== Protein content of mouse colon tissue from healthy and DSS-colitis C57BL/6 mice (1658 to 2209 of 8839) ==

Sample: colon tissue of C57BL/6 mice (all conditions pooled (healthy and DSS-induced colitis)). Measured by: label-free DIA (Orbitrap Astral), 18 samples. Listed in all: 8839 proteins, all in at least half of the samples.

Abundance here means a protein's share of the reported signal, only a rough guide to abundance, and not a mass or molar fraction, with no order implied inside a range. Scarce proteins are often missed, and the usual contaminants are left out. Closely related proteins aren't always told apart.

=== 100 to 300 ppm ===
* Acox1
* Actbl2
* Aldh7a1
* Atp1b3
* Atp6v1f
* Cap2
* Cpsf6
* Crip2
* Dlg1
* Dmd
* Dnaja1
* Dnajc3
* Ehhadh
* Eif4a2
* Emd
* Entpd2
* Fkbp2
* Flii
* Gnai3
* Gyg1
* Hdgfl2
* Hnrnpa0
* Iars1
* Ide
* Itga2
* Mcm7
* Mia3
* Mrps34
* Plg
* Ppil1
* Pycr1
* Sarnp
* Sec11c
* Sh3bgrl2
* Shc1
* Snrpc
* Src
* Stx12
* Sumo1
* Susd2
* Thy1
* Tomm5

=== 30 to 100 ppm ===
* Abat
* Abcc3
* Abcd3
* Abi1
* Acaca
* Acad8
* Acot11
* Acsl1
* Acsl3
* Acsl5
* Acss2
* Actl6a
* Actr1b
* Acyp1
* Add3
* Adgra2
* Adrm1
* Afdn
* Ago2
* Agrn
* Aimp1
* Akr1c18
* Aldoc
* Anpep
* Ap3d1
* Ap3m1
* Apob
* Apoe
* Appl1
* Appl2
* Arfgap3
* Arfgef1
* Arfip1
* Arhgef16
* Arih1
* Arl8a
* Armc10
* Arrb1
* Asl
* Atg7
* Atp6v0a1
* Atp6v0c
* Atp6v1h
* Atxn2l
* Bag2
* Bag6
* Baz2a
* Bcas1
* Bphl
* Btf3
* Btf3l4
* C1galt1
* C1galt1c1
* Ca4
* Cant1
* Capn13
* Cars1
* Casp3
* Casp8
* Cast
* Cbs
* Cbx1
* Ccar2
* Cd177
* Cd200
* Cd63
* Cd68
* Cd74
* Cd81
* Cdc5l
* Cdh13
* Cdhr2
* Cdipt
* Ces1c
* Cfh
* Cgn
* Chgb
* Chmp2a
* Chp1
* Chrne
* Ciapin1
* Cisd3
* Ckap5
* Cldn7
* Clic4
* Clic5
* Clptm1
* Cluh
* Clybl
* Cmbl
* Cnn2
* Cnp
* Coa3
* Coasy
* Cog7
* Col14a1
* Col4a1
* Colgalt1
* Comtd1
* Copg2
* Cops7a
* Coq9
* Coro2a
* Coro7
* Cox20
* Cp
* Cpe
* Cpox
* Cr1l
* Cryab
* Csde1
* Csk
* Csnk2a1
* Csnk2b
* Csrp2
* Cstf2
* Ctnnbl1
* Ctsa
* Cul5
* Cxadr
* Cygb
* Cyp20a1
* Cyp2c55
* Cyp2s1
* Cyp51a1
* Dab2ip
* Dazap1
* Dctn3
* Dcxr
* Ddx46
* Ddx6
* Denr
* Derl1
* Dhrs11
* Dhrs7
* Diaph1
* Dkc1
* Dnaja3
* Dnajb1
* Dnajc11
* Dpep1
* Dpy30
* Dpysl5
* Dsc2
* Dync1li1
* Dync1li2
* E0CYV9, Uncharacterized protein C4orf54 homolog
* Ech1
* Ecpas
* Eea1
* Efemp1
* Eif3m
* Elapor1
* Emc1
* Emc2
* Eml4
* Endog
* Engase
* Entpd1
* Entpd5
* Eny2
* Epb41l3
* Eps8l2
* Eps8l3
* Esrp1
* Esyt2
* F11r
* Fam234a
* Fam98b
* Farp1
* Fen1
* Fga
* Fscn1
* Fut2
* Fut8
* Galk2
* Galnt3
* Gar1
* Gbf1
* Gbp7
* Gclm
* Gfap
* Gfm1
* Ggh
* Ghitm
* Gipc2
* Gk
* Glb1
* Glrx
* Gmfb
* Gmpr
* Gmps
* Gnao1
* Gnas
* Gng2
* Gopc
* Gpd1
* Gprc5a
* Grn
* Gsta2
* Gtf3c4
* Guk1
* Gusb
* H6pd
* Hcls1
* Hdhd2
* Hgs
* Higd1a
* Hmgn2
* Hmgn5
* Hnrnph2
* Hnrnpul1
* Hsd17b8
* Hspa4l
* Hspb6
* Hspb7
* Hsph1
* Huwe1
* Hypk
* Iah1
* Ifi27l2b
* Ifit1
* Ighg1
* Itga3
* Itga7
* Itgav
* Itgb2
* Itih1
* Itih5
* Jakmip3
* Kif2a
* Klc4
* Kpna3
* L1cam
* Lad1
* Lama2
* Lamp2
* Lancl1
* Ldlr
* Lemd2
* Letm1
* Lnpep
* Lpcat3
* Lrba
* Lrp1
* Lrpap1
* Lsm12
* Lsm6
* Lsm7
* Lsm8
* Lsp1
* Luc7l2
* Lxn
* Macroh2a2
* Magt1
* Map2k2
* Map2k4
* Map3k20
* Marf1
* Mccc1
* Mcm2
* Mcm6
* Mcts1
* Mdp1
* Mettl26
* Mgat4c
* Mical1
* Mien1
* Mix23
* Mob1b
* Mpc1
* Mpi
* Mri1
* Mrpl9
* Mrps23
* Mrps5
* Msmo1
* Msra
* Msrb3
* Mtap
* Mtdh
* Mtnd1
* Mtrex
* Mycbp
* Myg1
* Myof
* Nagk
* Napg
* Naprt
* Naxd
* Ncald
* Ncam1
* Nckap1
* Ndc1
* Ndrg1
* Ndufa11
* Nedd4
* Nfia
* Nfkbib
* Nfu1
* Nif3l1
* Nipsnap1
* Nipsnap3b
* Nit1
* Nit2
* Npepl1
* Nploc4
* Nqo2
* Nrdc
* Nsdhl
* Nsun2
* Nt5c3a
* Nucb2
* Nudcd1
* Nudt10
* Nudt19
* Nudt2
* Ostc
* Oxsm
* P01647, Ig kappa chain V-V region HP 124E1
* P01728, Immunoglobulin lambda variable 2
* Pabpn1
* Parp9
* Pcmt1
* Pcsk1n
* Pdap1
* Pdcd4
* Pdcl3
* Pde5a
* Pdgfc
* Pdhx
* Pdxk
* Pfdn1
* Pfdn2
* Pfdn6
* Pglyrp1
* Phf5a
* Phpt1
* Pigs
* Pitpnb
* Pkn1
* Pla2g4a
* Plaa
* Plcd1
* Plin4
* Plpbp
* Plxnb2
* Pnn
* Pnpla6
* Pon2
* Ppa2
* Ppid
* Ppm1a
* Ppme1
* Ppp1r21
* Ppp2r5e
* Ppp6c
* Prkaa1
* Prkag1
* Prkcb
* Prmt1
* Prmt3
* Prpf40a
* Prps2
* Prpsap1
* Prrc2a
* Psip1
* Psme3
* Psph
* Ptgis
* Ptk7
* Ptpn11
* Ptprc
* Ptprf
* Ptrh2
* Qsox1
* Rab11fip1
* Rab34
* Rab35
* Rabep2
* Rabggta
* Ralgps2
* Ranbp2
* Raver1
* Rb1
* Rbbp9
* Rbm14
* Rbm25
* Rbm47
* Rcn3
* Rdh11
* Rhot1
* Rigi
* Rnasel
* Rnf213
* Rps6ka1
* Rrm1
* Rsl1d1
* RTRAF
* Sar1a
* Scg2
* Sec16a
* Sec23ip
* Sec62
* Selenom
* Sephs1
* Septin5
* Septin6
* Sf3a3
* Sf3b6
* Sgce
* Sgpl1
* Sh3gl1
* Sigmar1
* Skic8
* Slc1a5
* Slc25a23
* Slc25a35
* Slc26a2
* Slc35a1
* Slc35a2
* Slc3a2
* Slc67a1
* Smarca5
* Smarcc2
* Smc1a
* Smu1
* Sncg
* Snrnp200
* Snrnp40
* Snrpg
* Sntb2
* Snx1
* Snx12
* Snx9
* Spryd4
* Sptb
* Srp9
* Srprb
* Srrm1
* Srrm2
* Srsf10
* Srsf5
* Ssbp1
* Ssr3
* Ssrp1
* St14
* St3gal6
* Stoml2
* Strip1
* Stx4
* Stxbp1
* Sun2
* Supt16h
* Supt4h1a/Supt4h1b
* Synj2bp
* Tango2
* Tap2
* Tcerg1
* Tgtp2
* Thap4
* Thbs4
* Thop1
* Thrap3
* Thumpd1
* Timm13
* Timm44
* Timm9
* Tjp3
* Tmed4
* Tmem109
* Tmem14c
* Tmem254
* Tmem87a
* Tnpo1
* Tnpo3
* Top2a
* Tpk1
* Tpr
* Tradd
* Tram1
* Trappc4
* Trim25
* Trip12
* Trit1
* Ttll12
* Twf2
* U2af1l4
* U2surp
* Ubqln1
* Ubr4
* Uchl3
* Uchl5
* Ufc1
* Ufd1
* Ugt2a3
* Unc45a
* Usp4
* Usp47
* Usp7
* Usp9x
* Vta1
* Vwa8
* Wbp2
* Wdr26
* Xdh
* Xrcc5
* Ythdf3
* Zdhhc13
* Znf207